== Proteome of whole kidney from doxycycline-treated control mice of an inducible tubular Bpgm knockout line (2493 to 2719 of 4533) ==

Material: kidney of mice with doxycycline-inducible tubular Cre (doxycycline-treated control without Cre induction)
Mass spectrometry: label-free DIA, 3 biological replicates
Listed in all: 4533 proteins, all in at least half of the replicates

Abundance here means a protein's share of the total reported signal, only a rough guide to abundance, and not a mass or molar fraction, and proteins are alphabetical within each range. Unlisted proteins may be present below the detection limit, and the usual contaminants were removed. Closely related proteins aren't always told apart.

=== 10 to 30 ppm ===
A1cf – APOBEC1 complementation factor
Abcb6 – ATP-binding cassette sub-family B member 6
Abcc3 – ATP-binding cassette sub-family C member 3
Abraxas2 – BRISC complex subunit Abraxas 2
Acbd5 – Acyl-CoA-binding domain-containing protein 5
Acin1 – Apoptotic chromatin condensation inducer in the nucleus
Actr10 – Actin-related protein 10
Adgrg1 – Adhesion G-protein coupled receptor G1
Afg3l1 – Mitochondrial inner membrane m-AAA protease component AFG3L1
Afmid – Kynurenine formamidase
Agpat1 – 1-acyl-sn-glycerol-3-phosphate acyltransferase alpha
Aimp2 – Aminoacyl tRNA synthase complex-interacting multifunctional protein 2
Alg5 – Dolichyl-phosphate beta-glucosyltransferase
Amy1 – Alpha-amylase 1
Anks4b – Ankyrin repeat and SAM domain-containing protein 4B
Arhgap17 – Rho GTPase-activating protein 17
Arhgap18 – Rho GTPase-activating protein 18
Arhgap24 – Rho GTPase-activating protein 24
Arl6ip1 – ADP-ribosylation factor-like protein 6-interacting protein 1
Arvcf – Splicing regulator ARVCF
Aspscr1 – Tether containing UBX domain for GLUT4
Aup1 – Lipid droplet-regulating VLDL assembly factor AUP1
Bclaf1 – Bcl-2-associated transcription factor 1
Bcs1l – Mitochondrial chaperone BCS1
Bhmt – Betaine--homocysteine S-methyltransferase 1
Bles03 – UPF0696 protein C11orf68 homolog
Brox – BRO1 domain-containing protein BROX
Bzw2 – eIF5-mimic protein 1
C2cd2l – Phospholipid transfer protein C2CD2L
Cad – Multifunctional protein CAD
Camk2d – Calcium/calmodulin-dependent protein kinase type II subunit delta
Cav1 – Caveolin-1
Ccar2 – Cell cycle and apoptosis regulator protein 2
Cd200 – OX-2 membrane glycoprotein
Cd38 – ADP-ribosyl cyclase/cyclic ADP-ribose hydrolase 1
Cdc5l – Cell division cycle 5-like protein
Chordc1 – Cysteine and histidine-rich domain-containing protein 1
Clmn – Calmin
Clpb – Mitochondrial disaggregase
Clu – Clusterin
Copg2 – Coatomer subunit gamma-2
Cpsf3 – Cleavage and polyadenylation specificity factor subunit 3
Ctbp2 – C-terminal-binding protein 2
Ctps2 – CTP synthase 2
Cul4a – Cullin-4A
Dctn2 – Dynactin subunit 2
Ddx46 – Probable ATP-dependent RNA helicase DDX46
Dis3l2 – DIS3-like exonuclease 2
Dnah2 – Dynein axonemal heavy chain 2
Dnajc8 – DnaJ homolog subfamily C member 8
Dnase1 – Deoxyribonuclease-1
Dnph1 – 5-hydroxymethyl-dUMP N-hydrolase
Dock1 – Dedicator of cytokinesis protein 1
Drg1 – Developmentally-regulated GTP-binding protein 1
Eef1e1 – Eukaryotic translation elongation factor 1 epsilon-1
Egfr – Epidermal growth factor receptor
Eif1a/Eif1ax – Eukaryotic translation initiation factor 1A
Eif4h – Eukaryotic translation initiation factor 4H
Elac2 – Zinc phosphodiesterase ELAC protein 2
Enpp5 – Ectonucleotide pyrophosphatase/phosphodiesterase family member 5
Entpd1 – Ectonucleoside triphosphate diphosphohydrolase 1
Epn1 – Epsin-1
Eps15 – Epidermal growth factor receptor substrate 15
Eps15l1 – Epidermal growth factor receptor substrate 15-like 1
F10 – Coagulation factor X
Faah – Fatty-acid amide hydrolase 1
Fam234a – Protein FAM234A
Fam98a – Protein FAM98A
Far1 – Fatty acyl-CoA reductase 1
Fcgrt – IgG receptor FcRn large subunit p51
Fcsk – L-fucose kinase
Flii – Protein flightless-1 homolog
Flot1 – Flotillin-1
Fnta – Protein farnesyltransferase/geranylgeranyltransferase type-1 subunit alpha
G6pc1 – Glucose-6-phosphatase catalytic subunit 1
Galnt11 – Polypeptide N-acetylgalactosaminyltransferase 11
Gatb – Glutamyl-tRNA(Gln) amidotransferase subunit B, mitochondrial
Gcsh – Glycine cleavage system H protein, mitochondrial
Glrx – Glutaredoxin-1
Gmds – GDP-mannose 4,6 dehydratase
Gnai1 – Guanine nucleotide-binding protein G(i) subunit alpha-1
Golga7 – Golgin subfamily A member 7
Gpam – Glycerol-3-phosphate acyltransferase 1, mitochondrial
H2-Q10 – H-2 class I histocompatibility antigen, Q10 alpha chain
Hdac2 – Histone deacetylase 2
Hectd3 – E3 ubiquitin-protein ligase HECTD3
Hip1r – Huntingtin-interacting protein 1-related protein
Hook3 – Protein Hook homolog 3
Hrg – Histidine-rich glycoprotein
Hspa12b – Heat shock 70 kDa protein 12B
Iba57 – Iron-sulfur cluster assembly factor IBA57, mitochondrial
Icam2 – Intercellular adhesion molecule 2
Igkc – Immunoglobulin kappa constant
Inpp5b – Type II inositol 1,4,5-trisphosphate 5-phosphatase
Ipo5 – Importin-5
Iscu – Iron-sulfur cluster assembly enzyme ISCU
Itgav – Integrin alpha-V
Kcnj10 – ATP-sensitive inward rectifier potassium channel 10
Kpna6 – Importin subunit alpha-7
Lamtor1 – Ragulator complex protein LAMTOR1
Lpl – Lipoprotein lipase
Lrrc19 – Leucine-rich repeat-containing protein 19
Lyn – Tyrosine-protein kinase Lyn
Lypla2 – Acyl-protein thioesterase 2
Lzic – Protein LZIC
Macrod1 – ADP-ribose glycohydrolase MACROD1
Man1a1 – Mannosyl-oligosaccharide 1,2-alpha-mannosidase IA
Mapk9 – Mitogen-activated protein kinase 9
Mcat – Malonyl-CoA-acyl carrier protein transacylase, mitochondrial
Mcee – Methylmalonyl-CoA epimerase, mitochondrial
Mipep – Mitochondrial intermediate peptidase
Mrpl1 – Large ribosomal subunit protein uL1m
Mrpl3 – Large ribosomal subunit protein uL3m
Mrpl32 – Large ribosomal subunit protein bL32m
Mrpl44 – Large ribosomal subunit protein mL44
Mrpl48 – Large ribosomal subunit protein mL48
Mrps24 – Small ribosomal subunit protein uS3m
Mup3 – Major urinary protein 3
Myef2 – Myelin expression factor 2
Naa15 – N-alpha-acetyltransferase 15, NatA auxiliary subunit
Nbea/Lrba – Neurobeachin
Ndufs6 – NADH dehydrogenase [ubiquinone] iron-sulfur protein 6, mitochondrial
Nemf – Ribosome quality control complex subunit NEMF
Niban1 – Protein Niban 1
Nlrx1 – NLR family member X1
Nop58 – Nucleolar protein 58
Nphs2 – Podocin
Nup210 – Nuclear pore membrane glycoprotein 210
Ociad1 – OCIA domain-containing protein 1
Ostc – Oligosaccharyltransferase complex subunit OSTC
Oxa1l – Mitochondrial inner membrane protein OXA1L
P01864 – Ig gamma-2A chain C region secreted form
Pabpn1 – Polyadenylate-binding protein 2
Pak3 – Serine/threonine-protein kinase PAK 3
Pcnp – PEST proteolytic signal-containing nuclear protein
Pctp – Phosphatidylcholine transfer protein
Pdpr – Pyruvate dehydrogenase phosphatase regulatory subunit, mitochondrial
Pds5a – Sister chromatid cohesion protein PDS5 homolog A
Pex6 – Peroxisomal ATPase PEX6
Pgpep1 – Pyroglutamyl-peptidase 1
Plcg2 – 1-phosphatidylinositol 4,5-bisphosphate phosphodiesterase gamma-2
Pml – Protein PML
Ppfia2 – Liprin-alpha-2
Ppm1a – Protein phosphatase 1A
Ppm1h – Protein phosphatase 1H
Ppme1 – Protein phosphatase methylesterase 1
Ppp2ca – Serine/threonine-protein phosphatase 2A catalytic subunit alpha isoform
Ppp2r1b – Serine/threonine-protein phosphatase 2A 65 kDa regulatory subunit A beta isoform
Ppt2 – Lysosomal thioesterase PPT2
Prkaa1 – 5'-AMP-activated protein kinase catalytic subunit alpha-1
Prrc2a – Protein PRRC2A
Psme3 – Proteasome activator complex subunit 3
Ptpn1 – Tyrosine-protein phosphatase non-receptor type 1
Pygm – Glycogen phosphorylase, muscle form
Qsox1 – Sulfhydryl oxidase 1
Rab27a – Ras-related protein Rab-27A
Rabl6 – Rab-like protein 6
Rad23b – UV excision repair protein RAD23 homolog B
Rbks – Ribokinase
Rbp1 – Retinol-binding protein 1
Rdh10 – Retinol dehydrogenase 10
Rdh13 – Retinol dehydrogenase 13
Rmnd1 – Required for meiotic nuclear division protein 1 homolog
Rnf14 – E3 ubiquitin-protein ligase RNF14
Rufy1 – RUN and FYVE domain-containing protein 1
S100a11 – Protein S100-A11
Sart3 – Spliceosome associated factor 3, U4/U6 recycling protein
Sco2 – Protein SCO2 homolog, mitochondrial
Scrn3 – Secernin-3
Sema4b – Semaphorin-4B
Sema4d – Semaphorin-4D
Sephs1 – Selenide, water dikinase 1
Serping1 – Plasma protease C1 inhibitor
Sf3a3 – Splicing factor 3A subunit 3
Slc11a2 – Natural resistance-associated macrophage protein 2
Slc16a7 – Monocarboxylate transporter 2
Slc19a3 – Thiamine transporter 2
Slc25a19 – Mitochondrial thiamine pyrophosphate carrier
Slc25a40 – Mitochondrial glutathione transporter SLC25A40
Slc25a46 – Mitochondrial outer membrane protein SLC25A46
Slc27a1 – Long-chain fatty acid transport protein 1
Smap2 – Stromal membrane-associated protein 2
Smu1 – WD40 repeat-containing protein SMU1
Snrpf – Small nuclear ribonucleoprotein F
Snu13 – NHP2-like protein 1
Srm – Spermidine synthase
Srp68 – Signal recognition particle subunit SRP68
Ssrp1 – FACT complex subunit SSRP1
St6galnac2 – Alpha-N-acetylgalactosaminide alpha-2,6-sialyltransferase 2
Stk24 – Serine/threonine-protein kinase 24
Stx3 – Syntaxin-3
Surf6 – Surfeit locus protein 6
Tax1bp1 – Tax1-binding protein 1 homolog
Tbc1d13 – TBC1 domain family member 13
Tbcd – Tubulin-specific chaperone D
Tex264 – Testis-expressed protein 264 homolog
Tfrc – Transferrin receptor protein 1
Them4 – Acyl-coenzyme A thioesterase THEM4
Tia1/Tial1 – Cytotoxic granule associated RNA binding protein TIA1
Timmdc1 – Complex I assembly factor TIMMDC1, mitochondrial
Tjp2 – Tight junction protein 2
Tm9sf1 – Transmembrane 9 superfamily member 1
Tma7 – Translation machinery-associated protein 7
Tmem176b – Transmembrane protein 176B
Tmlhe – Trimethyllysine dioxygenase, mitochondrial
Top2b – DNA topoisomerase 2-beta
Tor1aip1 – Torsin-1A-interacting protein 1
Trnt1 – CCA tRNA nucleotidyltransferase 1, mitochondrial
Ttn – Titin
Txndc12 – Thioredoxin domain-containing protein 12
Uap1 – UDP-N-acetylhexosamine pyrophosphorylase
Uba5 – Ubiquitin-like modifier-activating enzyme 5
Uba6 – Ubiquitin-like modifier-activating enzyme 6
Ube2k – Ubiquitin-conjugating enzyme E2 K
Ube4b – Ubiquitin conjugation factor E4 B
Ubr4 – E3 ubiquitin-protein ligase UBR4
Ubxn4 – UBX domain-containing protein 4
Ufc1 – Ubiquitin-fold modifier-conjugating enzyme 1
Uqcc1 – Ubiquinol-cytochrome c reductase complex assembly factor 1
Uqcc2 – Ubiquinol-cytochrome c reductase complex assembly factor 2
Usp2 – Ubiquitin carboxyl-terminal hydrolase 2
Vmp1 – Vacuole membrane protein 1
Vps51 – Vacuolar protein sorting-associated protein 51 homolog
Vti1b – Vesicle transport through interaction with t-SNAREs homolog 1B
Wdfy3 – WD repeat and FYVE domain-containing protein 3
Wdr48 – WD repeat-containing protein 48
Xpo7 – Exportin-7